## Mus musculus Fbxw26 (F-box and WD-40 domain protein 26)

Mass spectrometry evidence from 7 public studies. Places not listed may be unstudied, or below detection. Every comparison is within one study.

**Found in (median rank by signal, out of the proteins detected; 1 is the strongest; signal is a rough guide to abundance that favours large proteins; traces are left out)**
  oocytes: no. 140 of 1500 (3 studies, 120 to 230)
  MII oocytes: no. 180 of 1800 (2 studies, 86 to 280)
  oocytes and preimplantation embryos: no. 880 of 2600 (1 study)

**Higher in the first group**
  postnatal day 5 vs day 2, in oocytes isolated from mouse ovaries: 41× (n=6)
  postnatal day 10 vs day 5, in oocytes isolated from mouse ovaries: 1.8× (n=6)
  postnatal day 15 vs day 10, in oocytes isolated from mouse ovaries: 2.1× (n=6)